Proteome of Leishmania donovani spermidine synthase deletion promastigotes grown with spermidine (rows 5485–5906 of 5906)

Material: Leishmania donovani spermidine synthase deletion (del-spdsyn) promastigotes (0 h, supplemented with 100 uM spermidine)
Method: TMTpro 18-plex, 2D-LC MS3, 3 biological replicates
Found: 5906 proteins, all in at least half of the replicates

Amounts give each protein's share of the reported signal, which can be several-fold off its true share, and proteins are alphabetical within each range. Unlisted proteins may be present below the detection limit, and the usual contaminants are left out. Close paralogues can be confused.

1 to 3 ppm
KATNAL2 Katanin p60 ATPase-containing subunit A-like 2 [E9BBF9]
LDBPK_010240 DNA excision/repair protein SNF2, putative [E9B788]
LDBPK_010450 Ring finger domain/Zn-finger in ubiquitin-hydrolases and other protein, putative [E9B7A9]
LDBPK_010630 DNA-damage inducible protein DDI1-like protein [E9B7C7]
LDBPK_020100 Non-specific serine/threonine protein kinase [E9B7F7]
LDBPK_020440 Uncharacterized protein [E9B7J1]
LDBPK_020600 Gamma-glutamyl phosphate reductase-like protein [E9B7K7]
LDBPK_030380 GPR1/FUN34/yaaH family, putative [E9B7Q6]
LDBPK_030540 Uncharacterized protein [E9B7S2]
LDBPK_030590 Kinase-like protein [E9B7S7]
LDBPK_040390 Uncharacterized protein [E9B805]
LDBPK_040790 Uncharacterized protein [E9B844]
LDBPK_040990 Uncharacterized protein [E9B864]
LDBPK_041060 Uncharacterized protein [E9B871]
LDBPK_050220 Dual specificity phosphatase-like protein [E9B8B2]
LDBPK_050230 Hydrogenase, putative [E9B8B3]
LDBPK_060210 FHA domain-containing protein [E9B8N2]
LDBPK_060380 C3H1-type domain-containing protein [E9B8P9]
LDBPK_060450 Uncharacterized protein [E9B8Q5]
LDBPK_060500 Uncharacterized protein [E9B8R0]
LDBPK_060620 Uncharacterized protein [E9B8S2]
LDBPK_061190 Treble clef zinc finger domain-containing protein [E9B8X9]
LDBPK_070260 Mitochondrial calcium uptake 1, putative [E9B922]
LDBPK_070370 Uncharacterized protein [E9B932]
LDBPK_070590 PH-like domain-containing protein [E9B952]
LDBPK_070920 RRM domain-containing protein [E9B983]
LDBPK_071010 Uncharacterized protein [E9B992]
LDBPK_071040 Polycystin cation channel PKD1/PKD2 domain-containing protein [E9B997]
LDBPK_071270 Uncharacterized protein [E9B9B4]
LDBPK_080170 Uncharacterized protein [E9B9C2]
LDBPK_080190 Uncharacterized protein [E9B9C4]
LDBPK_080200 Uncharacterized protein [E9B9C5]
LDBPK_080410 Atg6 BARA domain-containing protein [E9B9E6]
LDBPK_080500 Uncharacterized protein [E9B9F5]
LDBPK_080890 Uncharacterized protein [E9B9J1]
LDBPK_090140 Uncharacterized protein [E9B9Q0]
LDBPK_090420 Integral membrane transport protein, putative [E9B9T1]
LDBPK_090620 CULT domain-containing protein [E9B9U9]
LDBPK_090640 DNA helicase [E9B9V1]
LDBPK_090680 PH domain-containing protein [E9B9V5]
LDBPK_091260 Uncharacterized protein [E9BA11]
LDBPK_091330 Mitochondrial carrier protein, putative [E9BA18]
LDBPK_100180 PDZ domain-containing protein [E9BA66]
LDBPK_100660 Endonuclease G, putative [E9BAB1]
LDBPK_100800 Uncharacterized protein [E9BAC5]
LDBPK_110010 Uncharacterized protein [E9BAI9]
LDBPK_110560 Protein kinase, putative [E9BAP4]
LDBPK_110620 Uncharacterized protein [E9BAQ0]
LDBPK_110650 Uncharacterized protein [E9BAQ3]
LDBPK_110950 Uncharacterized protein [E9BAT3]
LDBPK_111040 Uncharacterized protein [E9BAU2]
LDBPK_120160 Uncharacterized protein [E9BAZ3]
LDBPK_120220 Beta-lactamase family protein [E9BAZ9]
LDBPK_120280 Uncharacterized protein [E9BB08]
LDBPK_131020 DNA-directed RNA polymerase ii 8.2 Kd polypeptide, putative [E9BBH6]
LDBPK_131290 Uncharacterized protein [E9BBK3]
LDBPK_131480 Uncharacterized protein [E9BBM1]
LDBPK_140340 Kinase [E9BBR9]
LDBPK_141150 Uncharacterized protein [E9BBZ7]
LDBPK_141190 Kinesin K39, putative [E9BC01]
LDBPK_141230 Uncharacterized protein [E9BC05]
LDBPK_150380 Abhydrolase_3 domain-containing protein [E9BC79]
LDBPK_150450 Uncharacterized protein [E9BC86]
LDBPK_150860 Dolichol phosphate-mannose biosynthesis regulatory protein [E9BCC6]
LDBPK_160050 P4Hc domain-containing protein [E9BCK9]
LDBPK_160130 Uncharacterized protein [E9BCL7]
LDBPK_160710 Uncharacterized protein [E9BCS4]
LDBPK_160740 Endonuclease/Exonuclease/phosphatase family protein [E9BCS7]
LDBPK_161120 Uncharacterized protein [E9BCW6]
LDBPK_161530 Uncharacterized protein [E9BD05]
LDBPK_161600 Uncharacterized protein [E9BD11]
LDBPK_161740 Clu domain-containing protein [E9BD25]
LDBPK_170210 Uncharacterized protein [E9BD42]
LDBPK_170680 ACB domain-containing protein [E9BD89]
LDBPK_170980 Uncharacterized protein [E9BDB9]
LDBPK_171270 Uncharacterized protein [E9BDE9]
LDBPK_171560 Ion transport domain-containing protein [E9BDH8]
LDBPK_180160 Lipase_3 domain-containing protein [E9BDJ7]
LDBPK_180390 Uncharacterized protein [E9BDM0]
LDBPK_180490 BTB_2 domain-containing protein [E9BDN0]
LDBPK_180520 Uncharacterized protein [E9BDN3]
LDBPK_180760 C2H2-type domain-containing protein [E9BDQ6]
LDBPK_181330 C3H1-type domain-containing protein [E9BDW4]
LDBPK_181430 PAP/OAS1 substrate-binding-related domain-containing protein [E9BDX4]
LDBPK_190110 QA-SNARE protein putative [E9BE07]
LDBPK_190280 Uncharacterized protein [E9BE24]
LDBPK_190360 Protein kinase, putative [E9BE32]
LDBPK_190450 Uncharacterized protein [E9BE40]
LDBPK_190890 CAP-Gly domain-containing protein [E9BE82]
LDBPK_190930 FYVE-type domain-containing protein [E9BE86]
LDBPK_191020 Uncharacterized protein [E9BE95]
LDBPK_191040 Diacylglycerol kinase catalytic domain family protein [E9BE97]
LDBPK_191170 Uncharacterized protein [E9BEA9]
LDBPK_191640 Protein kinase, putative [E9BEF4]
LDBPK_200540 Delta-tubulin [E9BEK1]
LDBPK_200670 TUTase domain-containing protein [E9BEL4]
LDBPK_200860 TRUD domain-containing protein [E9BEN3]
LDBPK_201010 Uncharacterized protein [E9BEQ0]
LDBPK_201100 Uncharacterized protein [E9BEQ9]
LDBPK_201430 Uncharacterized protein [E9BEU2]
LDBPK_210620 t-SNARE coiled-coil homology domain-containing protein [E9BF47]
LDBPK_210710 Uncharacterized protein [E9BF56]
LDBPK_210740 Histone deacetylase [E9BF59]
LDBPK_211030 RanBP2-type domain-containing protein [E9BF89]
LDBPK_211200 Uncharacterized protein [E9BFA6]
LDBPK_211400 Uncharacterized protein [E9BFC6]
LDBPK_211440 Uncharacterized protein [E9BFD0]
LDBPK_211660 Uncharacterized protein [E9BFF2]
LDBPK_212180 GPI transamidase component GAA1, putative [E9BFK3]
LDBPK_220030 Uncharacterized protein [E9BFM2]
LDBPK_220210 Uncharacterized protein [E9BFP0]
LDBPK_221180 Uncharacterized protein [E9BFY3]
LDBPK_230330 Checkpoint protein [E9BG53]
LDBPK_230440 Uncharacterized protein [E9BG64]
LDBPK_230500 Trypanothione synthetase, putative [E9BG70]
LDBPK_230570 Ribosomal RNA methyltransferase-like protein [E9BG77]
LDBPK_230750 Uncharacterized protein [E9BG94]
LDBPK_230890 RRM domain-containing protein [E9BGA8]
LDBPK_231010 Uncharacterized protein [E9BGC0]
LDBPK_231110 Uncharacterized protein [E9BGC9]
LDBPK_231710 Palmitoyltransferase [E9BGI5]
LDBPK_231940 Uncharacterized protein [E9BGK8]
LDBPK_240660 PPPDE domain-containing protein [E9BGS8]
LDBPK_240670 Uncharacterized protein [E9BGS9]
LDBPK_240910 DNA-directed DNA polymerase [E9BGV4]
LDBPK_240970 Rab-GAP TBC domain-containing protein [E9BGW0]
LDBPK_241040 F-box domain-containing protein [E9BGW7]
LDBPK_241160 Actin-interacting protein-like protein [E9BGX9]
LDBPK_241190 Uncharacterized protein [E9BGY2]
LDBPK_241440 Uncharacterized protein [E9BH07]
LDBPK_241930 Uncharacterized protein [E9BH55]
LDBPK_250040 Uncharacterized protein [E9BHA8]
LDBPK_250340 B30.2/SPRY domain-containing protein [E9BHD8]
LDBPK_250360 DUF1308 domain-containing protein [E9BHE0]
LDBPK_250450 Transcription factor, putative [E9BHE9]
LDBPK_251150 Uncharacterized protein [E9BHL9]
LDBPK_251880 Uncharacterized protein [E9BHU2]
LDBPK_252050 Kinesin, putative [E9BHV9]
LDBPK_260090 Uncharacterized protein [E9BI22]
LDBPK_260130 Putative alanine racemase family protein [E9BI26]
LDBPK_260250 Uncharacterized protein [E9BI38]
LDBPK_260440 Uncharacterized protein [E9BI57]
LDBPK_261050 Uncharacterized protein [E9BIB7]
LDBPK_261190 Aldo/keto reductase, putative [E9BID1]
LDBPK_261330 DNA ligase, putative [E9BIE5]
LDBPK_261410 Cytochrome b5 heme-binding domain-containing protein [E9BIF3]
LDBPK_261480 Uncharacterized protein [E9BIG0]
LDBPK_261840 Uncharacterized protein [E9BIJ6]
LDBPK_262080 Uncharacterized protein [E9BIL9]
LDBPK_262190 Uncharacterized protein [E9BIN0]
LDBPK_262560 Serine/threonine-protein phosphatase [E9BIR7]
LDBPK_262680 Uncharacterized protein [E9BIS9]
LDBPK_270370 ATPase, putative [E9BIX1]
LDBPK_270470 Uncharacterized protein [E9BIY1]
LDBPK_271840 Uncharacterized protein [E9BJB4]
LDBPK_271990 Transmembrane protein [E9BJC9]
LDBPK_272030 Lipase_3 domain-containing protein [E9BJD3]
LDBPK_272110 Vitamin-K-epoxide reductase (warfarin-sensitive) [E9BJE1]
LDBPK_272300 Vesicle-associated membrane protein (Vamp), putative [E9BJG0]
LDBPK_280350 C2H2-type domain-containing protein [E9BK75]
LDBPK_280610 Major surface protease gp63, putative [E9BK99]
LDBPK_280850 Putative dual-specificity protein phosphatase, putative [E9BKC3]
LDBPK_281800 Zinc finger protein kinase-like [E9BJQ1]
LDBPK_281810 Sulfate transporter-like protein [E9BJQ2]
LDBPK_281970 Kinesin-like protein [E9BJR8]
LDBPK_281990 Methyltransferase family protein [E9BJS0]
LDBPK_282160 Uncharacterized protein [E9BJT7]
LDBPK_283100 Uncharacterized protein [E9BK26]
LDBPK_283180 C3H1-type domain-containing protein [E9BK34]
LDBPK_290050 Uncharacterized protein [E9BKF2]
LDBPK_290130 IQCH-like ATP-grasp domain-containing protein [E9BKG0]
LDBPK_290380 Protein kinase-like protein [E9BKI4]
LDBPK_290560 Exonuclease domain-containing protein [E9BKK2]
LDBPK_290680 Phosphate transporter [E9BKL4]
LDBPK_290910 RRM domain-containing protein [E9BKN8]
LDBPK_291290 Uncharacterized protein [E9BKS5]
LDBPK_291310 Uncharacterized protein [E9BKS7]
LDBPK_291340 Uncharacterized protein [E9BKT0]
LDBPK_291480 RNA binding protein, putative [E9BKU6]
LDBPK_292200 Short chain dehydrogenase family protein [E9BL17]
LDBPK_292260 Protein kinase, putative [E9BL23]
LDBPK_292590 Uncharacterized protein [E9BL56]
LDBPK_292810 Uncharacterized protein [E9BL78]
LDBPK_300230 Uncharacterized protein [E9BLB8]
LDBPK_300320 SUN domain-containing protein [E9BLC7]
LDBPK_300410 PAP2 family protein, putative [E9BLD5]
LDBPK_301040 Autophagy_protein_5_(ATG5)/GeneDB:LmjF.30.0980 [E9BLJ7]
LDBPK_301220 Uncharacterized protein [E9BLL5]
LDBPK_301330 Uncharacterized protein [E9BLM6]
LDBPK_301430 PSP1 C-terminal domain-containing protein [E9BLN6]
LDBPK_301630 Ferric reductase, putative [E9BLQ6]
LDBPK_302060 RING-type domain-containing protein [E9BLU9]
LDBPK_302190 RNA binding protein, putative [E9BLW2]
LDBPK_302440 Uncharacterized protein [E9BLY7]
LDBPK_302710 Uncharacterized protein [E9BM14]
LDBPK_302810 Uncharacterized protein [E9BM24]
LDBPK_303070 CNNM transmembrane domain-containing protein [E9BM50]
LDBPK_303090 Protein kinase-like protein [E9BM52]
LDBPK_303160 S-adenosylmethionine decarboxylase proenzyme-like, putative [E9BM59]
LDBPK_303420 C3H1-type domain-containing protein [E9BM85]
LDBPK_303530 Casein kinase 1 isoform 2, putative [E9BM96]
LDBPK_303540 Uncharacterized protein [E9BM97]
LDBPK_310070 Uncharacterized protein [E9BMC9]
LDBPK_310080 Probable helicase A859L [E9BMD0]
LDBPK_310290 Fe2OG dioxygenase domain-containing protein [E9BMF1]
LDBPK_310340 Uncharacterized protein [E9BMF6]
LDBPK_310640 Ribosomal protein L7Ae/L30e/S12e/Gadd45 family protein [E9BMI7]
LDBPK_311030 RRM domain-containing protein [E9BMM8]
LDBPK_311680 Sld5 domain-containing protein [E9BMU2]
LDBPK_311950 RING-CH-type domain-containing protein [E9BMW8]
LDBPK_312770 Uncharacterized protein [E9BN47]
LDBPK_312840 Kinetoplastid kinetochore protein 8 [E9BN54]
LDBPK_313130 Uncharacterized protein [E9BN83]
LDBPK_320340 Uncharacterized protein [E9BND9]
LDBPK_320580 Uncharacterized protein [E9BNG2]
LDBPK_320730 Ubiquitin carrier protein 4, putative [E9BNH7]
LDBPK_321070 Uncharacterized protein [E9BNL0]
LDBPK_321310 Ubiquitin hydrolase, putative [E9BNN4]
LDBPK_321600 Uncharacterized protein [E9BNR3]
LDBPK_321740 Uncharacterized protein [E9BNS7]
LDBPK_322210 CMP/dCMP-type deaminase domain-containing protein [E9BNX3]
LDBPK_322610 Uncharacterized protein [E9BP12]
LDBPK_322750 Uncharacterized protein [E9BP26]
LDBPK_322940 Transmembrane protein [E9BP45]
LDBPK_323000 Uncharacterized protein [E9BP51]
LDBPK_323290 SWIM-type domain-containing protein [E9BP79]
LDBPK_323640 Uncharacterized protein [E9BPB4]
LDBPK_323690 DEAD/DEAH box helicase, putative [E9BPB9]
LDBPK_323880 Transmembrane protein 18 [E9BPD8]
LDBPK_324030 Uncharacterized protein [E9BPF3]
LDBPK_324090 Uncharacterized protein [E9BPF8]
LDBPK_330330 Beta-galactofuranosyltransferase-like protein [E9BPW2]
LDBPK_330500 Uncharacterized protein [E9BPX9]
LDBPK_330520 SET domain-containing protein [E9BPY1]
LDBPK_330720 Protein phosphatase 2A regulatory subunit, putative [E9BQ01]
LDBPK_330830 CYC2-like cyclin, putative [E9BQ12]
LDBPK_330850 Uncharacterized protein [E9BQ14]
LDBPK_330920 Uncharacterized protein [E9BQ21]
LDBPK_330980 Uncharacterized protein [E9BQ27]
LDBPK_331170 Uncharacterized protein [E9BQ46]
LDBPK_331290 Guanine nucleotide-binding protein subunit beta-like protein [E9BQ60]
LDBPK_331310 Uncharacterized protein [E9BQ62]
LDBPK_331490 Protein kinase, putative [E9BQ80]
LDBPK_331560 RNA-binding protein, putative [E9BQ87]
LDBPK_331950 Uncharacterized protein [E9BQC5]
LDBPK_332060 Ribonuclease P [E9BQD6]
LDBPK_332450 Cell division cycle 45 (CDC45), putative [E9BPI4]
LDBPK_332490 ATP synthase regulation protein NCA2 family protein [E9BPI7]
LDBPK_332620 Recombinase rad51, putative [E9BPK0]
LDBPK_332890 DUF4520 domain-containing protein [E9BPM7]
LDBPK_333080 Uncharacterized protein [E9BPP6]
LDBPK_333330 Uncharacterized protein [E9BPS0]
LDBPK_340530 Phosphoglycan beta 1,2 arabinosyltransferase, (SCA like) [E9BQK7]
LDBPK_340970 Uncharacterized protein [E9BQP9]
LDBPK_341080 Uncharacterized protein [E9BQQ9]
LDBPK_341140 Lipase_3 domain-containing protein [E9BQR5]
LDBPK_341320 IPPc domain-containing protein [E9BQT3]
LDBPK_341490 Uncharacterized protein [E9BQV0]
LDBPK_341650 Helicase C-terminal domain-containing protein [E9BQW6]
LDBPK_341740 Zeta_toxin domain-containing protein [E9BQX3]
LDBPK_342120 Uncharacterized protein [E9BR10]
LDBPK_343030 Putative pyruvate/indole-pyruvate carboxylase, putative [E9BRA1]
LDBPK_343260 Uncharacterized protein [E9BRC4]
LDBPK_343390 Complex1_LYR_dom domain-containing protein [E9BRD7]
LDBPK_343550 Uncharacterized protein [E9BRF3]
LDBPK_343560 Actin-like protein, putative [E9BRF4]
LDBPK_343870 Hypothetical_protein_conserved [E9BRI5]
LDBPK_343970 Uncharacterized protein [E9BRJ5]
LDBPK_350380 Thioredoxin domain-containing protein [E9BRS0]
LDBPK_350640 Beta-fructofuranosidase-like protein [E9BRU1]
LDBPK_350890 Telomere length regulation protein conserved domain-containing protein [E9BRW5]
LDBPK_350940 Uncharacterized protein [E9BRX0]
LDBPK_351290 Fe2OG dioxygenase domain-containing protein [E9BS05]
LDBPK_351610 Uncharacterized protein [E9BS37]
LDBPK_352290 Uncharacterized protein [E9BS99]
LDBPK_352420 SET domain-containing protein [E9BSB2]
LDBPK_352840 Uncharacterized protein [E9BSF4]
LDBPK_352890 Cysteine desulfurase [E9BSF9]
LDBPK_353240 Histidine phosphatase (Branch 1) family protein [E9BSJ4]
LDBPK_353290 Uncharacterized protein [E9BSK0]
LDBPK_353480 Uncharacterized protein [E9BSL9]
LDBPK_353600 Uncharacterized protein [E9BSN1]
LDBPK_354020 SP-RING-type domain-containing protein [E9BSS2]
LDBPK_354310 Uncharacterized protein [E9BSV1]
LDBPK_355270 Uncharacterized protein [E9BT46]
LDBPK_355370 Uncharacterized protein [E9BT56]
LDBPK_360440 Uncharacterized protein [E9BTA3]
LDBPK_360540 Mitochondrial carrier protein, putative [E9BTB3]
LDBPK_360550 Uncharacterized protein [E9BTB4]
LDBPK_360820 J domain-containing protein [E9BTE1]
LDBPK_360920 Protein kinase, putative [E9BTF2]
LDBPK_361110 RNA editing complex protein MP61 [E9BTH1]
LDBPK_361300 Uncharacterized protein [E9BTI9]
LDBPK_361640 Uncharacterized protein [E9BTM3]
LDBPK_361680 Universal minicircle sequence binding protein, putative [E9BTM7]
LDBPK_362120 Uncharacterized protein [E9BTS1]
LDBPK_362210 UDENN domain-containing protein [E9BTT0]
LDBPK_362560 Caltractin, putative [E9BTW5]
LDBPK_362670 Fatty acid hydroxylase domain-containing protein [E9BTX6]
LDBPK_362800 Uncharacterized protein [E9BTY9]
LDBPK_362950 40S ribosomal protein S24e [E9BU04]
LDBPK_363070 Uncharacterized protein [E9BU16]
LDBPK_363140 GTP-binding protein, putative [E9BU23]
LDBPK_363610 Glycosyl transferase-like protein [E9BU70]
LDBPK_363830 DUF1619 domain-containing protein [E9BU91]
LDBPK_364390 GlcNAc-1-P transferase [E9BUE7]
LDBPK_364450 WD domain, G-beta repeat family protein [E9BUF3]
LDBPK_364600 Alternative oxidase [E9BUG8]
LDBPK_364760 Elongation factor-2 kinase-like protein [E9BUI4]
LDBPK_364950 Methionine synthase reductase, mitochondrial-like protein [E9BUK3]
LDBPK_365200 J domain-containing protein [E9BUM8]
LDBPK_365550 Uncharacterized protein [E9BUR2]
LDBPK_365640 BCS1 N terminal family protein [E9BUS1]
LDBPK_365750 Adiponectin receptor protein 1, putative [E9BUT2]
LDBPK_366090 Uncharacterized protein [E9BUW6]
LDBPK_366390 Uncharacterized protein [E9BUZ6]
LDBPK_366400 Uncharacterized protein [E9BUZ7]
LDBPK_366430 Galactose oxidase, central domain family protein [E9BV00]
LDBPK_366790 Uncharacterized protein [E9BV35]
LDBPK_366890 Uncharacterized protein [E9BV45]
LDBPK_366920 Uncharacterized protein [E9BV48]
LDBPK_367110 ATPase, putative [E9BV67]
LDBPK_367190 Uncharacterized protein [E9BV75]
LDBPK_367360 PSP1 C-terminal domain-containing protein [E9BV92]

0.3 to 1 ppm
LDBPK_010810 Uncharacterized protein [E9B7E4]
LDBPK_030810 Uncharacterized protein [E9B7U9]
LDBPK_050310 Uncharacterized protein [E9B8C1]
LDBPK_050720 Phophatase-like protein [E9B8G2]
LDBPK_050760 Kinesin-like protein [E9B8G6]
LDBPK_070490 Uncharacterized protein [E9B944]
LDBPK_071220 Uncharacterized protein [E9B9A5]
LDBPK_090560 Uncharacterized protein [E9B9U3]
LDBPK_090740 Uncharacterized protein [E9B9W1]
LDBPK_091460 F-box domain-containing protein [E9BA31]
LDBPK_100130 Uncharacterized protein [E9BA61]
LDBPK_100810 Uncharacterized protein [E9BAC6]
LDBPK_120760 SMP-LTD domain-containing protein [E9BB58]
LDBPK_131470 Leucine Rich repeats (2 copies), putative [E9BBM0]
LDBPK_140740 Elongation of fatty acids protein [E9BBV8]
LDBPK_141360 F420_oxidored domain-containing protein [E9BC18]
LDBPK_150250 Uncharacterized protein [E9BC66]
LDBPK_160110 MORN repeat family protein [E9BCL5]
LDBPK_160360 Fe2OG dioxygenase domain-containing protein [E9BCP0]
LDBPK_161260 REH2 DRSM domain-containing protein [E9BCY0]
LDBPK_170650 Uncharacterized protein [E9BD86]
LDBPK_170830 Uncharacterized protein [E9BDA4]
LDBPK_171170 Hypothetical_protein_conserved [E9BDD9]
LDBPK_180720 Uncharacterized protein [E9BDQ2]
LDBPK_200500 Glycerol-3-phosphate dehydrogenase-like protein [E9BEJ7]
LDBPK_210360 Uncharacterized protein [E9BF21]
LDBPK_210380 zf-U1 domain-containing protein [E9BF23]
LDBPK_211540 RING-type domain-containing protein [E9BFE0]
LDBPK_220530 Glucoamylase-like protein [E9BFS2]
LDBPK_220570 C3H1-type domain-containing protein [E9BFS6]
LDBPK_230640 Uncharacterized protein [E9BG84]
LDBPK_240980 Uncharacterized protein [E9BGW1]
LDBPK_241660 Uncharacterized protein [E9BH28]
LDBPK_241740 Uncharacterized protein [E9BH36]
LDBPK_252340 PHD-type domain-containing protein [E9BHY8]
LDBPK_261110 Uncharacterized protein [E9BIC3]
LDBPK_262410 zf-primase domain-containing protein [E9BIQ2]
LDBPK_270330 Uncharacterized protein [E9BIW7]
LDBPK_270340 TSNAXIP1_N domain-containing protein [E9BIW8]
LDBPK_272190 Uncharacterized protein [E9BJE9]
LDBPK_281270 Leucine Rich repeat family protein [E9BJJ8]
LDBPK_281830 Uncharacterized protein [E9BJQ4]
LDBPK_282540 Subtilisin-like serine peptidase [E9BJX4]
LDBPK_282640 T-cell immunomodulatory protein TIP C2 domain-containing protein [E9BJY4]
LDBPK_290270 Tubulin-tyrosine ligase family protein [E9BKH3]
LDBPK_290600 Uncharacterized protein [E9BKK6]
LDBPK_290700 Uncharacterized protein [E9BKL6]
LDBPK_291690 Uncharacterized protein [E9BKW7]
LDBPK_292780 Serine/threonine-protein kinase Nek3, putative [E9BL75]
LDBPK_302150 PNPLA domain-containing protein [E9BLV8]
LDBPK_302500 Uncharacterized protein [E9BLZ3]
LDBPK_310910 Amino acid permease 3 [E9BML5]
LDBPK_311630 Leucine Rich repeat family protein [E9BMT7]
LDBPK_312510 Uncharacterized protein [E9BN21]
LDBPK_321640 Clu domain-containing protein [E9BNR7]
LDBPK_321650 Arf-GAP domain-containing protein [E9BNR8]
LDBPK_333240 Uncharacterized protein [E9BPR1]
LDBPK_341040 Amastin-like protein [E9BQQ5]
LDBPK_343650 Uncharacterized protein [E9BRG3]
LDBPK_350750 FHA domain-containing protein [E9BRV2]
LDBPK_351620 Concanavalin A-like lectin/glucanases family protein [E9BS38]
LDBPK_351930 Uncharacterized protein [E9BS66]
LDBPK_353040 Uncharacterized protein [E9BSH4]
LDBPK_354600 Uncharacterized protein [E9BSX9]
LDBPK_354890 Uncharacterized protein [E9BT08]
LDBPK_355030 Inositol phosphorylceramide synthase [E9BT22]
LDBPK_355160 Folate/biopterin transporter, putative [E9BT35]
LDBPK_355190 Uncharacterized protein [E9BT38]
LDBPK_360480 Uncharacterized protein [E9BTA7]
LDBPK_361090 Uncharacterized protein [E9BTG9]
LDBPK_361140 Uncharacterized protein [E9BTH4]
LDBPK_361800 Neurobeachin/beige protein [E9BTN9]
LDBPK_362080 Fe2OG dioxygenase domain-containing protein [E9BTR7]
LDBPK_363350 DNA topoisomerase [E9BU44]
LDBPK_363400 Uncharacterized protein [E9BU49]
LDBPK_363840 Nudix hydrolase-like protein [E9BU92]
LDBPK_364400 Sld5 domain-containing protein [E9BUE8]

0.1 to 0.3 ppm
LDBPK_090730 Uncharacterized protein [E9B9W0]
LDBPK_091050 Chorein N-terminal domain-containing protein [E9B9Z1]
LDBPK_091120 DNA-directed RNA polymerase III subunit, putative [E9B9Z8]
LDBPK_130660 Dual specificity phosphatase, catalytic domain family protein [E9BBE0]
LDBPK_171280 Uncharacterized protein [E9BDF0]
LDBPK_181000 Uncharacterized protein [E9BDT0]
LDBPK_181130 Uncharacterized protein [E9BDU3]
LDBPK_181200 Uncharacterized protein [E9BDV0]
LDBPK_220420 Uncharacterized protein [E9BFR1]
LDBPK_221000 Uncharacterized protein [E9BFW6]
LDBPK_270020 Meckelin (Transmembrane protein 67) family protein [E9BIT7]
LDBPK_272180 Uncharacterized protein [E9BJE8]
LDBPK_302940 Uncharacterized protein [E9BM37]
LDBPK_303550 SP-RING-type domain-containing protein [E9BM98]
LDBPK_331360 MFS_1_like domain-containing protein [E9BQ67]
LDBPK_332260 Kinesin-like protein [E9BPG5]
LDBPK_341270 Uncharacterized protein [E9BQS8]
LDBPK_352690 Uncharacterized protein [E9BSD9]
LDBPK_353170 Guanine nucleotide-binding protein subunit beta-like protein [E9BSI7]

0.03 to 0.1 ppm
LDBPK_160080 Uncharacterized protein [E9BCL2]
LDBPK_320110 Mitochondrial carrier protein, putative [E9BNB6]